## Sedoheptulose 7-phosphate (entries 1 to 159 of 318)

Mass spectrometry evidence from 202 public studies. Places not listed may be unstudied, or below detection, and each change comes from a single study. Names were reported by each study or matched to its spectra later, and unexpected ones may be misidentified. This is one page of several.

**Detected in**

liver (Mus musculus): 19 studies
heart (Mus musculus): 8 studies
blood serum (Mus musculus): 8 studies
blood plasma (Mus musculus): 7 studies
K562 cells (Homo sapiens): 6 studies
lung (Mus musculus): 6 studies
kidney (Mus musculus): 6 studies
skeletal muscle (Mus musculus): 5 studies
cultured cells (Synechococcus elongatus): 5 studies
liver (Rattus norvegicus): 4 studies
liver (Homo sapiens): 3 studies
bone marrow-derived macrophages (Mus musculus): 3 studies
cultured cells (Saccharomyces cerevisiae): 3 studies
skeletal muscle (Bos taurus): 2 studies
larva (Danio rerio): 2 studies
cultured cells (Escherichia coli): 2 studies
feces (Homo sapiens): 2 studies
HEK293 cells (Homo sapiens): 2 studies
red blood cells (Homo sapiens): 2 studies
SEM cells (Homo sapiens): 2 studies
lung fibroblasts (Mus musculus): 2 studies
RAW264.7 cells (Mus musculus): 2 studies
feces (Mus musculus): 2 studies
heart ventricle (Mus musculus): 2 studies
cecal contents (Mus musculus): 2 studies
retina (Mus musculus): 2 studies
small intestine (Mus musculus): 2 studies
frontal cortex (Mus musculus): 2 studies
brain (Mus musculus): 2 studies
right ventricle (Rattus norvegicus): 2 studies
edible part (Allium cepa): 1 study
merozoites (Babesia divergens): 1 study
cultured cells (Bacillus subtilis): 1 study
root (Brassica napus with Plasmodiophora brassicae): 1 study
whole animal (Caenorhabditis elegans): 1 study
L1 larva (Caenorhabditis elegans): 1 study
edible part (Capsicum annuum): 1 study
mother bulb (Corydalis yanhusuo): 1 study
son bulb (Corydalis yanhusuo): 1 study
liver (Danio rerio): 1 study
edible part (Daucus carota): 1 study
larva (Drosophila melanogaster): 1 study
fruit (Eriobotrya japonica): 1 study
glioma cells (Homo sapiens): 1 study
small airway epithelial cells (Homo sapiens): 1 study
small airway epithelial cells (Homo sapiens with Human metapneumovirus): 1 study
small airway epithelial cells (Homo sapiens with Human respiratory syncytial virus): 1 study
lung fibroblasts (Homo sapiens): 1 study
HepG2 cells (Homo sapiens): 1 study
HTR-8/SVneo cells (Homo sapiens): 1 study
fibroblasts (Homo sapiens): 1 study
platelets (Homo sapiens): 1 study
8988T cells (Homo sapiens): 1 study
HK-2 cells (Homo sapiens): 1 study
786-O cells (Homo sapiens): 1 study
786-M1A cells (Homo sapiens): 1 study
786-M2A cells (Homo sapiens): 1 study
HOG cells (Homo sapiens): 1 study
brain organoids (Homo sapiens): 1 study
monocyte-derived macrophages (Homo sapiens): 1 study
monocyte-derived macrophages (Homo sapiens with Leishmania donovani): 1 study
midbrain organoids (Homo sapiens): 1 study
neutrophils (Homo sapiens): 1 study
fallopian tube epithelial cells (Homo sapiens): 1 study
ovarian cancer cells (Homo sapiens): 1 study
blood serum (Homo sapiens): 1 study
UOK262 cells (Homo sapiens): 1 study
left ventricle (Homo sapiens): 1 study
amniotic fluid (Homo sapiens): 1 study
cerebellum (Homo sapiens): 1 study
inferior temporal gyrus (Homo sapiens): 1 study
ICC21 cells (Homo sapiens): 1 study
prostate tumor xenograft (Homo sapiens with Mus musculus): 1 study
multiple myeloma cells (Homo sapiens): 1 study
SGBS adipocytes (Homo sapiens): 1 study
peripheral blood mononuclear cells (Homo sapiens): 1 study
KURAMOCHI cells (Homo sapiens): 1 study
xenograft tumor (Homo sapiens with Mus musculus): 1 study
primary tumor (Homo sapiens): 1 study
metastatic tumor (Homo sapiens): 1 study
glioblastoma cells (Homo sapiens): 1 study
skin-derived cells (Homo sapiens): 1 study
U2OS cells (Homo sapiens): 1 study
pulmonary artery smooth muscle cells (Homo sapiens): 1 study
lymphoblastoid cells (Homo sapiens): 1 study
lung tumor (Homo sapiens): 1 study
A549 cells (Homo sapiens): 1 study
iPSC-derived microglia (Homo sapiens): 1 study
red blood cells (Homo sapiens with Plasmodium falciparum): 1 study
CAL-51 cells (Homo sapiens): 1 study
HEK293T cells (Homo sapiens): 1 study
red blood cells (Homo sapiens with Babesia divergens): 1 study
IMR-90 cells (Homo sapiens): 1 study
clear cell renal cell carcinoma (Homo sapiens): 1 study
kidney (Homo sapiens): 1 study
pancreas (Homo sapiens): 1 study
143B cells (Homo sapiens): 1 study
143B cells (Homo sapiens with Saccharomyces cerevisiae): 1 study
NALM-6 cells (Homo sapiens): 1 study
REH cells (Homo sapiens): 1 study
SEM cells from CNS (Homo sapiens): 1 study
edible part (Lactuca sativa): 1 study
liver (Macaca fascicularis): 1 study
blood serum (Macaca fascicularis): 1 study
hepatic portal vein serum (Macaca fascicularis): 1 study
cecal contents (Mesocricetus auratus): 1 study
bone marrow (Mus musculus): 1 study
hindbrain (Mus musculus): 1 study
feces (Mus musculus with Bacteroides acidifaciens): 1 study
feces (Mus musculus with Clostridia): 1 study
RAW264.7 cells (Mus musculus with murine norovirus 1): 1 study
kidney cortex (Mus musculus): 1 study
quadriceps muscle (Mus musculus): 1 study
soft tissue sarcoma (Mus musculus): 1 study
podocytes (Mus musculus): 1 study
brown adipose tissue (Mus musculus): 1 study
CD4+ T cells (Mus musculus): 1 study
skeletal muscle (tibialis anterior) (Mus musculus): 1 study
4T1 cells (Mus musculus): 1 study
tumor-infiltrating neutrophils (Mus musculus): 1 study
intestinal epithelial cells (Mus musculus): 1 study
Fh1fl/fl cells (Mus musculus): 1 study
Fh1-/- cells (Mus musculus): 1 study
kidney epithelial cells (Mus musculus): 1 study
subcutaneous adipose tissue (Mus musculus): 1 study
cerebral cortex (Mus musculus): 1 study
mesenchymal stem cells (Mus musculus): 1 study
spleen B cells (Mus musculus): 1 study
macrophages (Mus musculus): 1 study
tumor-associated myeloid cells (Mus musculus): 1 study
eye organoids (Mus musculus): 1 study
choroid plexus (Mus musculus): 1 study
cultured kidney cells (Mus musculus): 1 study
fetal brain (Mus musculus): 1 study
fetal heart (Mus musculus): 1 study
fetal liver (Mus musculus): 1 study
placenta (Mus musculus): 1 study
HY19636 cells (Mus musculus): 1 study
MEL cells (Mus musculus): 1 study
erythroid progenitor cells (Mus musculus): 1 study
cecum (Mus musculus): 1 study
colon mucosa (Mus musculus): 1 study
bladder (Mus musculus): 1 study
pancreas (Mus musculus): 1 study
spleen (Mus musculus): 1 study
thymus (Mus musculus): 1 study
tongue (Mus musculus): 1 study
cortex (Mus musculus): 1 study
hippocampus (Mus musculus): 1 study
microglia (Mus musculus): 1 study
urine (Mus musculus): 1 study
MPNST cell lines (Mus musculus): 1 study
3T3-L1 cells (Mus musculus): 1 study
astrocytes (Mus musculus): 1 study
bone marrow-derived macrophages (Mus musculus with Mycobacterium tuberculosis): 1 study
small cell lung cancer cells (Mus musculus): 1 study
T cells (Mus musculus): 1 study
CD8+ T cells (Mus musculus): 1 study
colon (Mus musculus): 1 study